# Rattus norvegicus Cat (Catalase) [P04762]

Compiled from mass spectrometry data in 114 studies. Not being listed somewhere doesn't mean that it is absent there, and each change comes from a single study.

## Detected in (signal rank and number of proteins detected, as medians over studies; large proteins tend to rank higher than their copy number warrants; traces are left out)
• liver	#12 of 3000 (14 studies, middle half 7 to 24)
• primary hepatocytes	#20 of 2200 (1 study)
• kidney	#48 of 4000 (6 studies, 18 to 52)
• cerebrospinal fluid	#28 of 990 (1 study)
• kidney tubules	#76 of 5900 (1 study)
• liver microtissues	#43 of 880 (1 study)
• glomerulus	#130 of 6200 (1 study)
• right atrium	#160 of 5700 (1 study)
• left atrium	#180 of 5600 (1 study)
• submandibular gland	#200 of 4700 (1 study)
• Sertoli cells	#220 of 4400 (1 study)
• lung	#240 of 5100 (3 studies, 200 to 290)
• left ventricle	#300 of 5400 (1 study)
• primitive heart tube	#380 of 7100 (1 study)
• ependymal cells	#160 of 1100 (1 study)
• blood	#180 of 1400 (1 study)
• right ventricle	#280 of 3200 (2 studies, 280 to 290)
• heart ventricle	#240 of 2100 (1 study)
• cardiomyocyte-neuron co-culture	#270 of 2500 (1 study)
• cortical neurons	#320 of 3300 (2 studies, 310 to 320)
• spleen	#290 of 2600 (1 study)
• NR8383 cells	#380 of 3700 (2 studies, 350 to 400)
• oligodendrocyte precursor cells	#380 of 3400 (1 study)
• thymus	#420 of 3800 (1 study)
• heart primordium	#580 of 7200 (1 study)
• heart	#360 of 2100 (14 studies, middle half 300 to 420)
• cardiomyocytes	#470 of 3500 (4 studies, 99 to 560)
• cochlea	#380 of 2000 (1 study)
• astrocytes	#510 of 3700 (1 study)
• heart left ventricle	#500 of 3300 (5 studies, 240 to 620)
• atrial cardiomyocytes	#630 of 4400 (1 study)
• ovary	#470 of 2400 (1 study)
• neurointermediate lobe of pituitary	#850 of 7400 (2 studies, 770 to 920)
• cultured neuronal cells	#880 of 6300 (1 study)
• spinal cord	#830 of 5500 (4 studies, 560 to 1100)
• NR8383 macrophages	#410 of 1300 (1 study)
• testis	#670 of 3000 (4 studies, 480 to 810)
• colon	#520 of 1800 (1 study)
• skeletal muscle	#630 of 2600 (2 studies, 590 to 660)
• C6 cells	#400 of 1100 (2 studies, 250 to 560)
• trigeminal ganglion	#920 of 4800 (1 study)
• visual cortex	#650 of 1900 (1 study)
• prostate	#930 of 3900 (1 study)
• INS-1 cells	#1100 of 5000 (1 study)
• cardiac fibroblasts	#880 of 2800 (1 study)
• bone marrow mesenchymal stromal cells	#1500 of 7300 (1 study)
• bronchoalveolar lavage fluid	#580 of 1100 (1 study)
• frontal cortex	#1400 of 5800 (2 studies)
• brain	#1100 of 3400 (6 studies, 440 to 2200)
• R28 cells	#1300 of 4200 (1 study)
• PC12 cells	#1200 of 3600 (3 studies, 1100 to 1700)
• cerebellar white matter	#1500 of 4900 (1 study)
• medial amygdala	#1400 of 4500 (1 study)
• cerebellum molecular layer	#1500 of 5100 (1 study)
• urine	#990 of 1900 (1 study)
• INS-1 832/13 cells	#1400 of 3200 (1 study)
• spinal dorsal horn	#1000 of 1700 (1 study)
• biotube graft	#1000 of 1600 (1 study)
• INS-1E cells	#2100 of 6300 (2 studies, 1600 to 2600)
• hippocampus	#1900 of 4600 (8 studies, middle half 1600 to 2200)
• medial prefrontal cortex	#1900 of 4500 (1 study)
• lateral septum	#1800 of 3800 (1 study)
• spermatocytes	#2300 of 4300 (1 study)
• nucleus accumbens	#2700 of 5900 (2 studies, 2700 to 2800)
• spermatids	#2400 of 4200 (1 study)
• cerebral cortex	#2400 of 3900 (1 study)
• neocortex	#2300 of 3300 (1 study)
• RCS cells	#2300 of 3400 (1 study)

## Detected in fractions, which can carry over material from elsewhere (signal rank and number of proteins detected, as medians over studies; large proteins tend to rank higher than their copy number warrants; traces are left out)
• outer renal cortex, depleted of abundant proteins	#12 of 1500 (1 study)
• juxtamedullary renal cortex, depleted of abundant proteins	#12 of 1500 (1 study)
• primary hepatocytes, culture medium	#28 of 720 (1 study)
• liver, microsomes	#90 of 5400 (1 study)
• cardiomyocytes, membranes and myofilaments	#62 of 1500 (1 study)
• right ventricle, mitochondria	#180 of 2500 (1 study)
• cultured neurons, membranes	#350 of 2300 (1 study)
• hippocampus, synaptoneurosomes	#620 of 3800 (1 study)
• frontal cortex, synaptosomes	#1200 of 6700 (1 study)
• INS-1E cells, membranes	#1900 of 9300 (1 study)
• L6 myoblasts, membranes	#1800 of 6200 (1 study)

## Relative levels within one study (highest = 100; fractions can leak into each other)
• liver 100, kidney 30, lung 6, spleen 5, down to brain 1
• kidney 100, lung 18, skeletal muscle 6, testis 4
• liver 100, kidney 33, testis 3, brain 2
• fractions of INS-1E cells: membranes 100, whole 75, cytoplasm 45, nucleus 27

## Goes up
• angiotumoroid (tumor cells plus microvascular fragments) vs tumor cell spheroid — angiotumoroids of primary rat breast tumor cells co-cultured with adipose-derived microvascular fragments in low-attachment culture vs spheroids of primary rat breast tumor cells grown in low-attachment culture — 1.5-fold (n=4)
• 4 h after 13.5 min ischemia-reperfusion vs early time point, without preconditioning — left ventricular myocardium of adult male Sprague-Dawley rats — 1.3-fold (n=8)
• ATG5 knockout vs wild type — rat PC12 cells (total cell lysate) — 2.2-fold (n=3)

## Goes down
• doxorubicin vs saline — hearts of young Sprague-Dawley rats, males and females pooled — 1.9-fold (n=6)
• Rbm20 knockout vs wild type — ventricular heart tissue of 3-week-old rats — 1.6-fold (n=8)
• Tbx18 transduction vs GFP transduction — neonatal rat ventricular myocytes in culture — 1.4-fold (n=5)

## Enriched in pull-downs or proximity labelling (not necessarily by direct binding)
• biotinylated (+H2O2) vs non-activated (-H2O2) Cavβ2b-APEX2 pull-down — streptavidin pull-downs from adult rat cardiomyocytes expressing Cavβ2b-V5-APEX2, treated with biotin-phenol — quantified only in with H2O2 (n=3)

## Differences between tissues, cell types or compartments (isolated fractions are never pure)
• brain vs liver — Rattus norvegicus — 47-fold lower (n=3)
• C6 glioma cells vs astrocytes — Rattus norvegicus — 2.1-fold higher (n=11)
• cardiac fibroblasts vs cardiomyocytes — Rattus norvegicus — 2.7-fold lower (n=3)
• cytoplasm vs total lysate — Rattus norvegicus INS-1E cells — 2.1-fold lower (n=3)
• nucleus vs total lysate — Rattus norvegicus INS-1E cells — 3-fold lower (n=3)
• kidney vs lung — Rattus norvegicus — 5.8-fold higher (n=8, technical repeats)
• kidney vs liver — Rattus norvegicus — 3.5-fold lower (n=3)
• tubules vs glomeruli, after ex vivo perifusion — Rattus norvegicus — 2.2-fold higher (n=3)
• liver vs brain — Rattus norvegicus — 120-fold higher (n=8, technical repeats)
• lung vs kidney — Rattus norvegicus — 5.9-fold lower (n=4)
• skeletal muscle vs liver, both fresh frozen — Rattus norvegicus — 57-fold lower (n=4)
• right atrium vs right ventricle — heart tissue of rats — 1.5-fold higher (n=3)
• skeletal muscle vs heart — Rattus norvegicus — 2.1-fold lower (n=8, technical repeats)
• leg muscle vs kidney — Rattus norvegicus — 15-fold lower (n=4)
• testis vs liver, both fresh frozen — Rattus norvegicus — 33-fold lower (n=4)
• testis vs kidney — Rattus norvegicus — 22-fold lower (n=4)
• testis vs liver — Rattus norvegicus — 26-fold lower (n=3)